**TRMT1L (TRMT1-like protein) in Sus scrofa**

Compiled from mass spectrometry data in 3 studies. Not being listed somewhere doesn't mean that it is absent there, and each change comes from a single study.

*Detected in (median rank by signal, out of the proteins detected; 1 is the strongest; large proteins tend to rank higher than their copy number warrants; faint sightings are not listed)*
- cecum [rank 2000 of 3500 (1 study)]
- granulosa cells [rank 2300 of 4300 (1 study)]
- pancreatic ductal organoids [rank 3500 of 8300 (1 study)]